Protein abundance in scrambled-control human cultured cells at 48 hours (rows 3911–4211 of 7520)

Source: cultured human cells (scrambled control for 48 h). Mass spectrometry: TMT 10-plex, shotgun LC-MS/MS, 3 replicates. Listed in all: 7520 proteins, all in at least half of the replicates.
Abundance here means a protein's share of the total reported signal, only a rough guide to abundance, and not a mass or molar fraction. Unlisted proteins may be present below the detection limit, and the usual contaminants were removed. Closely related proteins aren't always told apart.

Rank	Gene	Protein id	Description	Share (ppm)
3911	WASL	O00401	Actin nucleation-promoting factor WASL	13
3912	GTF3C1	Q12789	General transcription factor 3C polypeptide 1	13
3913	USP16	Q9Y5T5	Ubiquitin carboxyl-terminal hydrolase 16	13
3914	NFYA	P23511	Nuclear transcription factor Y subunit alpha	13
3915	EDIL3	O43854	EGF-like repeat and discoidin I-like domain-containing protein 3	13
3916	COL4A2	P08572	Collagen alpha-2(IV) chain	13
3917	KDELR1	P24390	ER lumen protein-retaining receptor 1	13
3918	LAMB1	P07942	Laminin subunit beta-1	13
3919	BIRC6	Q9NR09	Dual E2 ubiquitin-conjugating enzyme/E3 ubiquitin-protein ligase BIRC6	13
3920	MECP2	P51608	Methyl-CpG-binding protein 2	13
3921	TBC1D10B	Q4KMP7	TBC1 domain family member 10B	13
3922	JUNB	P17275	Transcription factor JunB	13
3923	TNFRSF10D	Q9UBN6	Tumor necrosis factor receptor superfamily member 10D	13
3924	USP34	Q70CQ2	Ubiquitin carboxyl-terminal hydrolase 34	13
3925	MAP2K7	O14733	Dual specificity mitogen-activated protein kinase kinase 7	13
3926	GPX8	Q8TED1	Probable glutathione peroxidase 8	13
3927	GAMT	Q14353	Guanidinoacetate N-methyltransferase	13
3928	RINT1	Q6NUQ1	RAD50-interacting protein 1	13
3929	NMNAT1	Q9HAN9	Nicotinamide/nicotinic acid mononucleotide adenylyltransferase 1	13
3930	PSTPIP2	Q9H939	Proline-serine-threonine phosphatase-interacting protein 2	13
3931	POLR3B	Q9NW08	DNA-directed RNA polymerase III subunit RPC2	13
3932	CORO2A	Q92828	Coronin-2A	13
3933	SMAD5	Q99717	Mothers against decapentaplegic homolog 5	13
3934	SMG8	Q8ND04	Nonsense-mediated mRNA decay factor SMG8	13
3935	MRPL43	Q8N983	Large ribosomal subunit protein mL43	13
3936	MYO10	Q9HD67	Unconventional myosin-X	13
3937	COMMD2	Q86X83	COMM domain-containing protein 2	13
3938	ZFP91	Q96JP5	E3 ubiquitin-protein ligase ZFP91	13
3939	NDUFA13	Q9P0J0	NADH dehydrogenase [ubiquinone] 1 alpha subcomplex subunit 13	13
3940	PTPRS	Q13332	Receptor-type tyrosine-protein phosphatase S	13
3941	LRCH4	O75427	Leucine-rich repeat and calponin homology domain-containing protein 4	13
3942	SHOC2	Q9UQ13	Leucine-rich repeat protein SHOC-2	13
3943	MTX3	Q5HYI7	Metaxin-3	13
3944	LIN7C	Q9NUP9	Protein lin-7 homolog C	13
3945	KCTD10	Q9H3F6	BTB/POZ domain-containing adapter for CUL3-mediated RhoA degradation protein 3	13
3946	URGCP	Q8TCY9	Up-regulator of cell proliferation	13
3947	DOHH	Q9BU89	Deoxyhypusine hydroxylase	13
3948	PTK2B	Q14289	Protein-tyrosine kinase 2-beta	13
3949	ARHGAP27	Q6ZUM4	Rho GTPase-activating protein 27	13
3950	MPC1	Q9Y5U8	Mitochondrial pyruvate carrier 1	13
3951	POLRMT	O00411	DNA-directed RNA polymerase, mitochondrial	13
3952	POM121C	A8CG34	Nuclear envelope pore membrane protein POM 121C	13
3953	GPATCH4	Q5T3I0	G patch domain-containing protein 4	13
3954	TOM1L2	Q6ZVM7	TOM1-like protein 2	13
3955	UBE3A	Q05086	Ubiquitin-protein ligase E3A	13
3956	NR2F1	P10589	COUP transcription factor 1	13
3957	HGH1	Q9BTY7	Protein HGH1 homolog	13
3958	POM121	Q96HA1	Nuclear envelope pore membrane protein POM 121	13
3959	SPCS1	Q9Y6A9	Signal peptidase complex subunit 1	13
3960	MRPS35	P82673	Small ribosomal subunit protein mS35	13
3961	ISG20L2	Q9H9L3	Interferon-stimulated 20 kDa exonuclease-like 2	13
3962	PTPRA	P18433	Receptor-type tyrosine-protein phosphatase alpha	13
3963	INTS7	Q9NVH2	Integrator complex subunit 7	13
3964	PRCC	Q92733	Proline-rich protein PRCC	13
3965	UBTD1	Q9HAC8	Ubiquitin domain-containing protein 1	13
3966	RRP7A	Q9Y3A4	Ribosomal RNA-processing protein 7 homolog A	13
3967	COG6	Q9Y2V7	Conserved oligomeric Golgi complex subunit 6	13
3968	ADAM15	Q13444	Disintegrin and metalloproteinase domain-containing protein 15	13
3969	PSEN1	P49768	Presenilin-1	13
3970	RNF2	Q99496	E3 ubiquitin-protein ligase RING2	13
3971	FOSL1	P15407	Fos-related antigen 1	13
3972	POLR2C	P19387	DNA-directed RNA polymerase II subunit RPB3	13
3973	ALDH6A1	Q02252	Methylmalonate-semialdehyde/malonate-semialdehyde dehydrogenase [acylating], mitochondrial	13
3974	HRH1	P35367	Histamine H1 receptor	13
3975	PFKFB4	Q16877	6-phosphofructo-2-kinase/fructose-2,6-bisphosphatase 4	13
3976	PLEKHG5	O94827	Pleckstrin homology domain-containing family G member 5	13
3977	CBLL1	Q75N03	E3 ubiquitin-protein ligase Hakai	13
3978	KIAA1671	Q9BY89	Uncharacterized protein KIAA1671	13
3979	SNX27	Q96L92	Sorting nexin-27	13
3980	LRRC8A	Q8IWT6	Volume-regulated anion channel subunit LRRC8A	13
3981	SAAL1	Q96ER3	Protein SAAL1	13
3982	KCMF1	Q9P0J7	E3 ubiquitin-protein ligase KCMF1	13
3983	NT5C	Q8TCD5	5'(3')-deoxyribonucleotidase, cytosolic type	12
3984	ZMYND11	Q15326	Zinc finger MYND domain-containing protein 11	12
3985	ZFC3H1	O60293	Zinc finger C3H1 domain-containing protein	12
3986	HLA-E	P13747	HLA class I histocompatibility antigen, alpha chain E	12
3987	ELOVL1	Q9BW60	Very long chain fatty acid elongase 1	12
3988	CASP3	P42574	Caspase-3	12
3989	RSRC2	Q7L4I2	Arginine/serine-rich coiled-coil protein 2	12
3990	GEMIN2	O14893	Gem-associated protein 2	12
3991	MED25	Q71SY5	Mediator of RNA polymerase II transcription subunit 25	12
3992	TAPBP	O15533	Tapasin	12
3993	ADAM8	P78325	Disintegrin and metalloproteinase domain-containing protein 8	12
3994	GTPBP10	A4D1E9	GTP-binding protein 10	12
3995	TCF20	Q9UGU0	Transcription factor 20	12
3996	MXRA8	Q9BRK3	Matrix remodeling-associated protein 8	12
3997	AAK1	Q2M2I8	AP2-associated protein kinase 1	12
3998	ALG1	Q9BT22	Chitobiosyldiphosphodolichol beta-mannosyltransferase	12
3999	TFE3	P19532	Transcription factor E3	12
4000	SMAGP	Q0VAQ4	Small cell adhesion glycoprotein	12
4001	SCAF8	Q9UPN6	SR-related and CTD-associated factor 8	12
4002	ATP6V1F	Q16864	V-type proton ATPase subunit F	12
4003	TTC13	Q8NBP0	Tetratricopeptide repeat protein 13	12
4004	FOXK2	Q01167	Forkhead box protein K2	12
4005	ACAP2	Q15057	Arf-GAP with coiled-coil, ANK repeat and PH domain-containing protein 2	12
4006	SHC1	P29353	SHC-transforming protein 1	12
4007	UQCRH	P07919	Cytochrome b-c1 complex subunit 6, mitochondrial	12
4008	SENP3	Q9H4L4	Sentrin-specific protease 3	12
4009	MTMR11	A4FU01	Myotubularin-related protein 11	12
4010	XPO6	Q96QU8	Exportin-6	12
4011	RIOK2	Q9BVS4	Serine/threonine-protein kinase RIO2	12
4012	LSM14B	Q9BX40	Protein LSM14 homolog B	12
4013	MITD1	Q8WV92	MIT domain-containing protein 1	12
4014	HEATR5B	Q9P2D3	HEAT repeat-containing protein 5B	12
4015	LENG1	Q96BZ8	Leukocyte receptor cluster member 1	12
4016	VPS13A	Q96RL7	Intermembrane lipid transfer protein VPS13A	12
4017	UBE2Q1	Q7Z7E8	Ubiquitin-conjugating enzyme E2 Q1	12
4018	WWP1	Q9H0M0	NEDD4-like E3 ubiquitin-protein ligase WWP1	12
4019	NHSL3	Q9P206	NHS-like protein 3	12
4020	TMED1	Q13445	Transmembrane emp24 domain-containing protein 1	12
4021	PARD6B	Q9BYG5	Partitioning defective 6 homolog beta	12
4022	SLC12A6	Q9UHW9	Solute carrier family 12 member 6	12
4023	EHMT1	Q9H9B1	Histone-lysine N-methyltransferase EHMT1	12
4024	RTKN	Q9BST9	Rhotekin	12
4025	MT1B	P07438	Metallothionein-1B	12
4026	MT1L	Q93083	Metallothionein-1L	12
4027	TPRKB	Q9Y3C4	EKC/KEOPS complex subunit TPRKB	12
4028	KATNAL1	Q9BW62	Katanin p60 ATPase-containing subunit A-like 1	12
4029	NCKIPSD	Q9NZQ3	NCK-interacting protein with SH3 domain	12
4030	GSTT2	P0CG29	Glutathione S-transferase theta-2	12
4031	NDUFC2	O95298	NADH dehydrogenase [ubiquinone] 1 subunit C2	12
4032	TXNL4A	P83876	Thioredoxin-like protein 4A	12
4033	USP11	P51784	Ubiquitin carboxyl-terminal hydrolase 11	12
4034	ATG5	Q9H1Y0	Autophagy protein 5	12
4035	VKORC1	Q9BQB6	Vitamin K epoxide reductase complex subunit 1	12
4036	IPO8	O15397	Importin-8	12
4037	OPA3	Q9H6K4	Optic atrophy 3 protein	12
4038	TSFM	P43897	Elongation factor Ts, mitochondrial	12
4039	NCOA4	Q13772	Nuclear receptor coactivator 4	12
4040	ATG2B	Q96BY7	Autophagy-related protein 2 homolog B	12
4041	SIPA1	Q96FS4	Signal-induced proliferation-associated protein 1	12
4042	ARID4B	Q4LE39	AT-rich interactive domain-containing protein 4B	12
4043	CTU2	Q2VPK5	Cytoplasmic tRNA 2-thiolation protein 2	12
4044	LRRC20	Q8TCA0	Leucine-rich repeat-containing protein 20	12
4045	ABRAXAS2	Q15018	BRISC complex subunit Abraxas 2	12
4046	INTS4	Q96HW7	Integrator complex subunit 4	12
4047	DCAF11	Q8TEB1	DDB1- and CUL4-associated factor 11	12
4048	POLR3C	Q9BUI4	DNA-directed RNA polymerase III subunit RPC3	12
4049	NRBF2	Q96F24	Nuclear receptor-binding factor 2	12
4050	SRA1	Q9HD15	Steroid receptor RNA activator 1	12
4051	MFAP3	P55082	Microfibril-associated glycoprotein 3	12
4052	WASHC5	Q12768	WASH complex subunit 5	12
4053	IMPA2	O14732	Inositol monophosphatase 2	12
4054	NXN	Q6DKJ4	Nucleoredoxin	12
4055	SAMD9L	Q8IVG5	Sterile alpha motif domain-containing protein 9-like	12
4056	CUL7	Q14999	Cullin-7	12
4057	EVI5L	Q96CN4	EVI5-like protein	12
4058	SETD7	Q8WTS6	Histone-lysine N-methyltransferase SETD7	12
4059	DVL2	O14641	Segment polarity protein dishevelled homolog DVL-2	12
4060	SNX8	Q9Y5X2	Sorting nexin-8	12
4061	FBXO22	Q8NEZ5	F-box only protein 22	12
4062	LSM8	O95777	U6 snRNA-associated Sm-like protein LSm8	12
4063	KIFAP3	Q92845	Kinesin-associated protein 3	12
4064	ORC5	O43913	Origin recognition complex subunit 5	12
4065	TMX2	Q9Y320	Thioredoxin-related transmembrane protein 2	12
4066	CCDC51	Q96ER9	Mitochondrial potassium channel	12
4067	GLRX5	Q86SX6	Glutaredoxin-related protein 5, mitochondrial	12
4068	MED1	Q15648	Mediator of RNA polymerase II transcription subunit 1	12
4069	ORC2	Q13416	Origin recognition complex subunit 2	12
4070	PCDHGB1	Q9Y5G3	Protocadherin gamma-B1	12
4071	DDX55	Q8NHQ9	ATP-dependent RNA helicase DDX55	12
4072	NECAP1	Q8NC96	Adaptin ear-binding coat-associated protein 1	12
4073	MED24	O75448	Mediator of RNA polymerase II transcription subunit 24	12
4074	PTGES	O14684	Prostaglandin E synthase	12
4075	CCNDBP1	O95273	Cyclin-D1-binding protein 1	12
4076	OTUD6B	Q8N6M0	Deubiquitinase OTUD6B	12
4077	TSC2	P49815	Tuberin	12
4078	ZNF787	Q6DD87	Zinc finger protein 787	12
4079	UBA7	P41226	Ubiquitin-like modifier-activating enzyme 7	12
4080	PCF11	O94913	Pre-mRNA cleavage complex 2 protein Pcf11	12
4081	ACP1	P24666	Low molecular weight phosphotyrosine protein phosphatase	12
4082	AKAP17A	Q02040	A-kinase anchor protein 17A	12
4083	PCGF2	P35227	Polycomb group RING finger protein 2	12
4084	GGT1	P19440	Glutathione hydrolase 1 proenzyme	12
4085	TRAPPC13	A5PLN9	Trafficking protein particle complex subunit 13	12
4086	LSM1	O15116	U6 snRNA-associated Sm-like protein LSm1	12
4087	PLSCR1	O15162	Phospholipid scramblase 1	12
4088	FAM32A	Q9Y421	Protein FAM32A	12
4089	COMMD8	Q9NX08	COMM domain-containing protein 8	12
4090	USF2	Q15853	Upstream stimulatory factor 2	12
4091	USP13	Q92995	Ubiquitin carboxyl-terminal hydrolase 13	12
4092	CCDC59	Q9P031	Thyroid transcription factor 1-associated protein 26	12
4093	AP1S2	P56377	AP-1 complex subunit sigma-2	12
4094	RNF13	O43567	E3 ubiquitin-protein ligase RNF13	12
4095	CAPN7	Q9Y6W3	Calpain-7	12
4096	LAMA5	O15230	Laminin subunit alpha-5	12
4097	ASXL3	Q9C0F0	Putative Polycomb group protein ASXL3	12
4098	FHL3	Q13643	Four and a half LIM domains protein 3	12
4099	POP7	O75817	Ribonuclease P protein subunit p20	11
4100	TMEM205	Q6UW68	Transmembrane protein 205	11
4101	TGFB1	P01137	Transforming growth factor beta-1 proprotein	11
4102	RIF1	Q5UIP0	Telomere-associated protein RIF1	11
4103	RNF14	Q9UBS8	E3 ubiquitin-protein ligase RNF14	11
4104	ELP6	Q0PNE2	Elongator complex protein 6	11
4105	COIL	P38432	Coilin	11
4106	CHAF1A	Q13111	Chromatin assembly factor 1 subunit A	11
4107	TRIM24	O15164	Transcription intermediary factor 1-alpha	11
4108	POLR1F	Q3B726	DNA-directed RNA polymerase I subunit RPA43	11
4109	STX18	Q9P2W9	Syntaxin-18	11
4110	CRYZL1	O95825	Quinone oxidoreductase-like protein 1	11
4111	ORMDL3	Q8N138	ORM1-like protein 3	11
4112	NDUFA11	Q86Y39	NADH dehydrogenase [ubiquinone] 1 alpha subcomplex subunit 11	11
4113	NDUFA8	P51970	NADH dehydrogenase [ubiquinone] 1 alpha subcomplex subunit 8	11
4114	PLEKHF2	Q9H8W4	Pleckstrin homology domain-containing family F member 2	11
4115	EXOSC3	Q9NQT5	Exosome complex component RRP40	11
4116	L1CAM	P32004	Neural cell adhesion molecule L1	11
4117	UBE4B	O95155	Ubiquitin conjugation factor E4 B	11
4118	KIF18A	Q8NI77	Kinesin-like protein KIF18A	11
4119	KTI12	Q96EK9	Protein KTI12 homolog	11
4120	TRAPPC12	Q8WVT3	Trafficking protein particle complex subunit 12	11
4121	MOV10	Q9HCE1	Helicase MOV-10	11
4122	MEPCE	Q7L2J0	7SK snRNA methylphosphate capping enzyme	11
4123	RNF31	Q96EP0	E3 ubiquitin-protein ligase RNF31	11
4124	TRAPPC11	Q7Z392	Trafficking protein particle complex subunit 11	11
4125	CHM	P24386	Rab proteins geranylgeranyltransferase component A 1	11
4126	URB2	Q14146	Unhealthy ribosome biogenesis protein 2 homolog	11
4127	MRPL44	Q9H9J2	Large ribosomal subunit protein mL44	11
4128	NUDCD2	Q8WVJ2	NudC domain-containing protein 2	11
4129	GAN	Q9H2C0	Gigaxonin	11
4130	OSBPL6	Q9BZF3	Oxysterol-binding protein-related protein 6	11
4131	COG2	Q14746	Conserved oligomeric Golgi complex subunit 2	11
4132	COL13A1	Q5TAT6	Collagen alpha-1(XIII) chain	11
4133	ATP13A2	Q9NQ11	Polyamine-transporting ATPase 13A2	11
4134	SHCBP1	Q8NEM2	SHC SH2 domain-binding protein 1	11
4135	LAGE3	Q14657	EKC/KEOPS complex subunit LAGE3	11
4136	GINM1	Q9NU53	Glycoprotein integral membrane protein 1	11
4137	SERF2	P84101	Small EDRK-rich factor 2	11
4138	ZNF687	Q8N1G0	Zinc finger protein 687	11
4139	MRPS33	Q9Y291	Small ribosomal subunit protein mS33	11
4140	TTF2	Q9UNY4	Transcription termination factor 2	11
4141	CNNM3	Q8NE01	Metal transporter CNNM3	11
4142	C6orf47	O95873	Uncharacterized protein C6orf47	11
4143	TTC12	Q9H892	Tetratricopeptide repeat protein 12	11
4144	ORMDL1	Q9P0S3	ORM1-like protein 1	11
4145	BMP2K	Q9NSY1	BMP-2-inducible protein kinase	11
4146	PPT2	Q9UMR5	Lysosomal thioesterase PPT2	11
4147	ANKRD28	O15084	Serine/threonine-protein phosphatase 6 regulatory ankyrin repeat subunit A	11
4148	RHOT2	Q8IXI1	Mitochondrial Rho GTPase 2	11
4149	TSSC4	Q9Y5U2	U5 small nuclear ribonucleoprotein TSSC4	11
4150	DNTTIP1	Q9H147	Deoxynucleotidyltransferase terminal-interacting protein 1	11
4151	UBTD2	Q8WUN7	Ubiquitin domain-containing protein 2	11
4152	ARMT1	Q9H993	Damage-control phosphatase ARMT1	11
4153	F11R	Q9Y624	Junctional adhesion molecule A	11
4154	TAMM41	Q96BW9	Phosphatidate cytidylyltransferase, mitochondrial	11
4155	PDCD4	Q53EL6	Programmed cell death protein 4	11
4156	PPP1R11	O60927	E3 ubiquitin-protein ligase PPP1R11	11
4157	PAXBP1	Q9Y5B6	PAX3- and PAX7-binding protein 1	11
4158	AGPAT1	Q99943	1-acyl-sn-glycerol-3-phosphate acyltransferase alpha	11
4159	UQCC2	Q9BRT2	Ubiquinol-cytochrome c reductase complex assembly factor 2	11
4160	IRS2	Q9Y4H2	Insulin receptor substrate 2	11
4161	RALGAPB	Q86X10	Ral GTPase-activating protein subunit beta	11
4162	LTBR	P36941	Tumor necrosis factor receptor superfamily member 3	11
4163	KNL1	Q8NG31	Outer kinetochore KNL1 complex subunit KNL1	11
4164	USP32	Q8NFA0	Ubiquitin carboxyl-terminal hydrolase 32	11
4165	KIF21A	Q7Z4S6	Kinesin-like protein KIF21A	11
4166	ZMYM6	O95789	Zinc finger MYM-type protein 6	11
4167	DCAF6	Q58WW2	DDB1- and CUL4-associated factor 6	11
4168	TRIM23	P36406	E3 ubiquitin-protein ligase TRIM23	11
4169	HIRA	P54198	Protein HIRA	11
4170	PIH1D1	Q9NWS0	PIH1 domain-containing protein 1	11
4171	DCBLD2	Q96PD2	Discoidin, CUB and LCCL domain-containing protein 2	11
4172	ATP5MK	Q96IX5	ATP synthase F(0) complex subunit k, mitochondrial	11
4173	XXYLT1	Q8NBI6	Xyloside xylosyltransferase 1	11
4174	JUND	P17535	Transcription factor JunD	11
4175	ATP6V1G1	O75348	V-type proton ATPase subunit G 1	11
4176	AGTPBP1	Q9UPW5	Cytosolic carboxypeptidase 1	11
4177	C1GALT1	Q9NS00	Glycoprotein-N-acetylgalactosamine 3-beta-galactosyltransferase 1	11
4178	TRAPPC6B	Q86SZ2	Trafficking protein particle complex subunit 6B	11
4179	PRKAG2	Q9UGJ0	5'-AMP-activated protein kinase subunit gamma-2	11
4180	SLC39A7	Q92504	Zinc transporter SLC39A7	11
4181	DYNLT1	P63172	Dynein light chain Tctex-type 1	11
4182	MAP3K4	Q9Y6R4	Mitogen-activated protein kinase kinase kinase 4	11
4183	DSN1	Q9H410	Kinetochore-associated protein DSN1 homolog	11
4184	GPD1L	Q8N335	Glycerol-3-phosphate dehydrogenase 1-like protein	11
4185	NADSYN1	Q6IA69	Glutamine-dependent NAD(+) synthetase	11
4186	DTL	Q9NZJ0	Denticleless protein homolog	11
4187	MED27	Q6P2C8	Mediator of RNA polymerase II transcription subunit 27	11
4188	SLC7A11	Q9UPY5	Cystine/glutamate transporter	11
4189	IRF2BP1	Q8IU81	Interferon regulatory factor 2-binding protein 1	11
4190	TMED8	Q6PL24	Protein TMED8	11
4191	WDR47	O94967	WD repeat-containing protein 47	11
4192	SAMD4A	Q9UPU9	Protein Smaug homolog 1	11
4193	ZNF598	Q86UK7	E3 ubiquitin-protein ligase ZNF598	11
4194	RAPGEF2	Q9Y4G8	Rap guanine nucleotide exchange factor 2	11
4195	CGN	Q9P2M7	Cingulin	11
4196	POLG	P54098	DNA polymerase subunit gamma-1	11
4197	PARS2	Q7L3T8	Probable proline--tRNA ligase, mitochondrial	11
4198	FERRY3	Q9NQ89	Ferry endosomal RAB5 effector complex subunit 3	11
4199	ARHGAP21	Q5T5U3	Rho GTPase-activating protein 21	11
4200	TTC19	Q6DKK2	Tetratricopeptide repeat protein 19, mitochondrial	11
4201	MID1	O15344	E3 ubiquitin-protein ligase Midline-1	11
4202	GUK1	Q16774	Guanylate kinase	11
4203	ISY1	Q9ULR0	Pre-mRNA-splicing factor ISY1 homolog	11
4204	VKORC1L1	Q8N0U8	Vitamin K epoxide reductase complex subunit 1-like protein 1	11
4205	MYEF2	Q9P2K5	Myelin expression factor 2	11
4206	MELTF	P08582	Melanotransferrin	11
4207	NIN	Q8N4C6	Ninein	11
4208	TIFA	Q96CG3	TRAF-interacting protein with FHA domain-containing protein A	11
4209	MIEN1	Q9BRT3	Migration and invasion enhancer 1	11
4210	CCDC186	Q7Z3E2	Coiled-coil domain-containing protein 186	11
4211	CCDC43	Q96MW1	Coiled-coil domain-containing protein 43	11